## GAMT (Guanidinoacetate N-methyltransferase), Macaca fascicularis

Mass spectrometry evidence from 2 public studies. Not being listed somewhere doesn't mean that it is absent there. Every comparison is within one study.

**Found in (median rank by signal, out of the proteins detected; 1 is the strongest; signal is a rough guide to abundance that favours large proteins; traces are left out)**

* cerebral cortex | rank 2200 of 5300 (1 study)
* spinal cord | rank 2400 of 5200 (1 study)

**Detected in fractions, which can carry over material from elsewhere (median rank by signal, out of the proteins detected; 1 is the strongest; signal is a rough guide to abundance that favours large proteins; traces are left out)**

* cerebral cortex, synaptosomes | rank 2300 of 7900 (1 study)